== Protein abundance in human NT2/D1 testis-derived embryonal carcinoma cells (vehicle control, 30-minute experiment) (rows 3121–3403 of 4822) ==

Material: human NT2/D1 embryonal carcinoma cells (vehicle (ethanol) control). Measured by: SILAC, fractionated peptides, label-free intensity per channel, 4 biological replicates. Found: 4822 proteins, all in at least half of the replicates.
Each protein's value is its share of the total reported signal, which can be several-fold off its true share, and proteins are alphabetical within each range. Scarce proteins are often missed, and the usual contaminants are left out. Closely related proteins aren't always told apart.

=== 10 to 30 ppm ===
  CLTB, Clathrin light chain B
  CNOT10, CCR4-NOT transcription complex subunit 10
  CUL2, Cullin-2
  ERMP1, Endoplasmic reticulum metallopeptidase 1
  FHL3, Four and a half LIM domains protein 3
  FSTL1, Follistatin-related protein 1
  HERC5, E3 ISG15--protein ligase HERC5
  LGMN, Legumain
  NGDN, Neuroguidin
  NOC3L, Nucleolar complex protein 3 homolog
  PARD6B, Partitioning defective 6 homolog beta
  RANBP9, Ran-binding protein 9
  RBM5, RNA-binding protein 5
  RCC1L, RCC1-like G exchanging factor-like protein
  RNF138, E3 ubiquitin-protein ligase RNF138
  SFRP2, Secreted frizzled-related protein 2
  SLC25A10, Mitochondrial dicarboxylate carrier
  STRN3, Striatin-3
  STX6, Syntaxin-6
  WEE1, Wee1-like protein kinase

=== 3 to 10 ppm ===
  AAK1, AP2-associated protein kinase 1
  ABT1, Activator of basal transcription 1
  ACBD6, Acyl-CoA-binding domain-containing protein 6
  ACOT13, Acyl-coenzyme A thioesterase 13
  ACOX1, Peroxisomal acyl-coenzyme A oxidase 1
  ACTR10, Actin-related protein 10
  ADCY9, Adenylate cyclase type 9
  ADGRL2, Adhesion G protein-coupled receptor L2
  AEBP2, Zinc finger protein AEBP2
  AK6, Adenylate kinase isoenzyme 6
  ALG1, Chitobiosyldiphosphodolichol beta-mannosyltransferase
  AMPD2, AMP deaminase 2
  ANAPC2, Anaphase-promoting complex subunit 2
  ANKRD13D/ANKRD13A, Ankyrin repeat domain-containing protein 13D
  ARHGEF11, Rho guanine nucleotide exchange factor 11
  ARHGEF16, Rho guanine nucleotide exchange factor 16
  ARHGEF18, Rho guanine nucleotide exchange factor 18
  ARL6IP5, PRA1 family protein 3
  ATP6V0A2, V-type proton ATPase 116 kDa subunit a 2
  BAG1, BAG family molecular chaperone regulator 1
  BAG5, BAG family molecular chaperone regulator 5
  BMAL1, Basic helix-loop-helix ARNT-like protein 1
  BRAP, BRCA1-associated protein
  BRCC3, Lys-63-specific deubiquitinase BRCC36
  BTAF1, TATA-binding protein-associated factor 172
  C11orf68, UPF0696 protein C11orf68
  CAAP1, Caspase activity and apoptosis inhibitor 1
  CARNMT1, Carnosine N-methyltransferase
  CCDC134, Coiled-coil domain-containing protein 134
  CCDC43, Coiled-coil domain-containing protein 43
  CCDC77, Coiled-coil domain-containing protein 77
  CCDC88A, Girdin
  CCNB2, G2/mitotic-specific cyclin-B2
  CCNL1, Cyclin-L1
  CDC42BPB, Serine/threonine-protein kinase MRCK beta
  CENPH, Centromere protein H
  CEP43, Centrosomal protein 43
  CEP63, Centrosomal protein of 63 kDa
  CFAP69/CASP12, Cilia- and flagella-associated protein 69
  CGN, Cingulin
  CHAC2, Glutathione-specific gamma-glutamylcyclotransferase 2
  CHAF1B, Chromatin assembly factor 1 subunit B
  CHD2, Chromodomain-helicase-DNA-binding protein 2
  CHD8, Chromodomain-helicase-DNA-binding protein 8
  CHID1, Chitinase domain-containing protein 1
  CHURC1, Protein Churchill
  CIT, Citron Rho-interacting kinase
  CKS2, Cyclin-dependent kinases regulatory subunit 2
  CMIP/KCNQ5, C-Maf-inducing protein
  CNOT7, CCR4-NOT transcription complex subunit 7
  COG4, Conserved oligomeric Golgi complex subunit 4
  CTDP1, RNA polymerase II subunit A C-terminal domain phosphatase
  CTSL, Procathepsin L
  CWC22, Pre-mRNA-splicing factor CWC22 homolog
  CYFIP2, Cytoplasmic FMR1-interacting protein 2
  DDX10, Probable ATP-dependent RNA helicase DDX10
  DDX55, ATP-dependent RNA helicase DDX55
  DDX59, Probable ATP-dependent RNA helicase DDX59
  DICER1, Endoribonuclease Dicer
  DIP2B, Disco-interacting protein 2 homolog B
  DST, Dystonin
  DYSF, Dysferlin
  EEF1AKMT3, EEF1A lysine methyltransferase 3
  EFHD2, EF-hand domain-containing protein D2
  EHMT1, Histone-lysine N-methyltransferase EHMT1
  ENPP1, Ectonucleotide pyrophosphatase/phosphodiesterase family member 1
  ESF1, ESF1 homolog
  EXOC3, Exocyst complex component 3
  EXOC7, Exocyst complex component 7
  F8A1, 40-kDa huntingtin-associated protein
  FAH, Fumarylacetoacetase
  FAM234A, Protein FAM234A
  FNBP4, Formin-binding protein 4
  FNTB, Protein farnesyltransferase subunit beta
  FOXRED1, FAD-dependent oxidoreductase domain-containing protein 1
  GAL, Galanin peptides
  GALNT7, N-acetylgalactosaminyltransferase 7
  GBF1, Golgi-specific brefeldin A-resistance guanine nucleotide exchange factor 1
  GFER, FAD-linked sulfhydryl oxidase ALR
  GGA2, ADP-ribosylation factor-binding protein GGA2
  GIGYF1, GRB10-interacting GYF protein 1
  GINS3, DNA replication complex GINS protein PSF3
  GLMP, Glycosylated lysosomal membrane protein
  GLTP, Glycolipid transfer protein
  GNA11, Guanine nucleotide-binding protein subunit alpha-11
  GNAQ, Guanine nucleotide-binding protein G(q) subunit alpha
  GNG12, Guanine nucleotide-binding protein G(I)/G(S)/G(O) subunit gamma-12
  GNG4, Guanine nucleotide-binding protein G(I)/G(S)/G(O) subunit gamma-4
  GPR89A/GPR89B, Golgi pH regulator A
  GSE1, Genetic suppressor element 1
  GSK3A, Glycogen synthase kinase-3 alpha
  HAUS1, HAUS augmin-like complex subunit 1
  HDAC6, Protein deacetylase HDAC6
  HMCES, Abasic site processing protein HMCES
  HMGN5, High mobility group nucleosome-binding domain-containing protein 5
  HPCAL1/HPCA, Hippocalcin-like protein 1
  HS2ST1/PLAC8, Heparan sulfate 2-O-sulfotransferase 1
  HSD17B7, 3-keto-steroid reductase/17-beta-hydroxysteroid dehydrogenase 7
  HYCC1, Hyccin
  HYDIN, Hydrocephalus-inducing protein homolog
  IFT25, Intraflagellar transport protein 25 homolog
  INIP, SOSS complex subunit C
  INTS11, Integrator complex subunit 11
  ITPK1, Inositol-tetrakisphosphate 1-kinase
  KAT7, Histone acetyltransferase KAT7
  KAT8, Histone acetyltransferase KAT8
  KDELR1, ER lumen protein-retaining receptor 1
  KIF13B/KIF13A, Kinesin-like protein KIF13B
  KIF5A, Kinesin heavy chain isoform 5A
  LAMTOR5, Ragulator complex protein LAMTOR5
  LBH, Protein LBH
  LDAH, Lipid droplet-associated hydrolase
  LIMD1, LIM domain-containing protein 1
  LIN28B, Protein lin-28 homolog B
  LINC00477, Putative transmembrane protein encoded by LINC00477
  LOXHD1, Lipoxygenase homology domain-containing protein 1
  LUZP1, Leucine zipper protein 1
  MAPK15, Mitogen-activated protein kinase 15
  MASTL, Serine/threonine-protein kinase greatwall
  MED4, Mediator of RNA polymerase II transcription subunit 4
  MELK, Maternal embryonic leucine zipper kinase
  METTL16, RNA N(6)-adenosine-methyltransferase METTL16
  METTL5, rRNA N(6)-adenosine-methyltransferase METTL5
  MICAL3, [F-actin]-monooxygenase MICAL3
  MINPP1, Multiple inositol polyphosphate phosphatase 1
  MMP15, Matrix metalloproteinase-15
  MORC2, ATPase MORC2
  MPDU1, Mannose-P-dolichol utilization defect 1 protein
  MTARC1, Mitochondrial amidoxime-reducing component 1
  MTMR2, Phosphatidylinositol-3,5-bisphosphate 3-phosphatase MTMR2
  MYADM, Myeloid-associated differentiation marker
  MYO9B, Unconventional myosin-IXb
  N4BP1, NEDD4-binding protein 1
  NAF1, H/ACA ribonucleoprotein complex non-core subunit NAF1
  NAGA, Alpha-N-acetylgalactosaminidase
  NAPRT, Nicotinate phosphoribosyltransferase
  NCOR1, Nuclear receptor corepressor 1
  NCOR2, Nuclear receptor corepressor 2
  NEMF, Ribosome quality control complex subunit NEMF
  NUF2, Kinetochore protein Nuf2
  OR2G2, Olfactory receptor 2G2
  OSBPL10, Oxysterol-binding protein-related protein 10
  OSBPL3, Oxysterol-binding protein-related protein 3
  OSCAR, Osteoclast-associated immunoglobulin-like receptor
  OSTF1, Osteoclast-stimulating factor 1
  PARG, Poly(ADP-ribose) glycohydrolase
  PBXIP1, Pre-B-cell leukemia transcription factor-interacting protein 1
  PCNT, Pericentrin
  PCYT1A, Choline-phosphate cytidylyltransferase A
  PDZD9/RAMP2/GIPR, PDZ domain-containing protein 9
  PELO, Protein pelota homolog
  PHAX, Phosphorylated adapter RNA export protein
  PHF23, PHD finger protein 23
  PI4K2A, Phosphatidylinositol 4-kinase type 2-alpha
  PKD2L2/FRA10AC1, Polycystin-2-like protein 2
  PNPO, Pyridoxine-5'-phosphate oxidase
  POGLUT1, Protein O-glucosyltransferase 1
  POLR2J/POLR2J3/POLR2J2, DNA-directed RNA polymerase II subunit RPB11-a
  POMP, Proteasome maturation protein
  PON2, Serum paraoxonase/arylesterase 2
  PPIE, Peptidyl-prolyl cis-trans isomerase E
  PPP2R5A, Serine/threonine-protein phosphatase 2A 56 kDa regulatory subunit alpha isoform
  PPP3R1, Calcineurin subunit B type 1
  PPWD1, Peptidylprolyl isomerase domain and WD repeat-containing protein 1
  PRAF2, PRA1 family protein 2
  PRC1, Protein regulator of cytokinesis 1
  PRMT7, Protein arginine N-methyltransferase 7
  PROCR, Endothelial protein C receptor
  PRPF38B, Pre-mRNA-splicing factor 38B
  PRPSAP1, Phosphoribosyl pyrophosphate synthase-associated protein 1
  PRTFDC1, Phosphoribosyltransferase domain-containing protein 1
  PRUNE1, Exopolyphosphatase PRUNE1
  PSMG4, Proteasome assembly chaperone 4
  PTDSS2, Phosphatidylserine synthase 2
  PURA, Transcriptional activator protein Pur-alpha
  PWP2, Periodic tryptophan protein 2 homolog
  Q5XG85, Putative UPF0633 protein LOC554249
  QRFP, Orexigenic neuropeptide QRFP
  RAB29, Ras-related protein Rab-7L1
  RAB34, Ras-related protein Rab-34
  RAB3A, Ras-related protein Rab-3A
  RAB43, Ras-related protein Rab-43
  RACGAP1, Rac GTPase-activating protein 1
  RAD54L2, Helicase ARIP4
  RBM15B, Putative RNA-binding protein 15B
  RBM7, RNA-binding protein 7
  RBP1, Retinol-binding protein 1
  RDH14, Retinol dehydrogenase 14
  RDM1, RAD52 motif-containing protein 1
  RELA, Transcription factor p65
  RELCH, RAB11-binding protein RELCH
  RER1, Protein RER1
  RIMKLB, Beta-citrylglutamate synthase B
  RIOK1, Serine/threonine-protein kinase RIO1
  RIOX1, Ribosomal oxygenase 1
  RNF220, E3 ubiquitin-protein ligase RNF220
  RNF7, RING-box protein 2
  RPUSD2, Pseudouridylate synthase RPUSD2
  RXRA, Retinoic acid receptor RXR-alpha
  SAMD4B, Protein Smaug homolog 2
  SDC4, Syndecan-4
  SDF2L1, Stromal cell-derived factor 2-like protein 1
  SEC24B, Protein transport protein Sec24B
  SETX, Probable helicase senataxin
  SKA1, SKA complex subunit 1
  SLC35A4, SLC35A4 upstream open reading frame protein
  SLC4A7/PCDHGB2, Sodium bicarbonate cotransporter 3
  SMAD2, Mothers against decapentaplegic homolog 2
  SMC6, Structural maintenance of chromosomes protein 6
  SMG1, Serine/threonine-protein kinase SMG1
  SMPDL3B, Acid sphingomyelinase-like phosphodiesterase 3b
  SNX8, Sorting nexin-8
  SNX9, Sorting nexin-9
  SPCS1, Signal peptidase complex subunit 1
  SSNA1, Microtubule nucleation factor SSNA1
  STEEP1, STING ER exit protein
  STK4, Serine/threonine-protein kinase 4
  STRIP1, Striatin-interacting protein 1
  STUB1, E3 ubiquitin-protein ligase CHIP
  STXBP1, Syntaxin-binding protein 1
  SUDS3, Sin3 histone deacetylase corepressor complex component SDS3
  SUMO3, Small ubiquitin-related modifier 3
  TAF15, TATA-binding protein-associated factor 2N
  TAF6, Transcription initiation factor TFIID subunit 6
  TBC1D23, TBC1 domain family member 23
  TBCC, Tubulin-specific chaperone C
  TDP2, Tyrosyl-DNA phosphodiesterase 2
  TERF2, Telomeric repeat-binding factor 2
  THEM4, Acyl-coenzyme A thioesterase THEM4
  TIMM17B, Mitochondrial import inner membrane translocase subunit Tim17-B
  TJAP1, Tight junction-associated protein 1
  TMEM205, Transmembrane protein 205
  TMEM214, Transmembrane protein 214
  TRAF2, TNF receptor-associated factor 2
  TRAPPC2L, Trafficking protein particle complex subunit 2-like protein
  TRIP4, Activating signal cointegrator 1
  TUBAL3, Tubulin alpha chain-like 3
  TUT4, Terminal uridylyltransferase 4
  UAP1L1, UDP-N-acetylhexosamine pyrophosphorylase-like protein 1
  UBAC1, Ubiquitin-associated domain-containing protein 1
  UBE2F, NEDD8-conjugating enzyme UBE2F
  UBR7, Putative E3 ubiquitin-protein ligase UBR7
  ULK3, Serine/threonine-protein kinase ULK3
  UPF2, Regulator of nonsense transcripts 2
  USF1, Upstream stimulatory factor 1
  USP8, Ubiquitin carboxyl-terminal hydrolase 8
  UTP25, U3 small nucleolar RNA-associated protein 25 homolog
  VPS16, Vacuolar protein sorting-associated protein 16 homolog
  VPS26C, Vacuolar protein sorting-associated protein 26C
  VPS33A, Vacuolar protein sorting-associated protein 33A
  VPS36, Vacuolar protein-sorting-associated protein 36
  WAC, WW domain-containing adapter protein with coiled-coil
  WDR11, WD repeat-containing protein 11
  WDR33, pre-mRNA 3' end processing protein WDR33
  WNK2, Serine/threonine-protein kinase WNK2
  WRAP53, Telomerase Cajal body protein 1
  XPO6, Exportin-6
  XXYLT1, Xyloside xylosyltransferase 1
  YJU2, Splicing factor YJU2
  YTHDC1, YTH domain-containing protein 1
  ZC3H14, Zinc finger CCCH domain-containing protein 14
  ZNF217, Zinc finger protein 217
  ZNF3, Zinc finger protein 3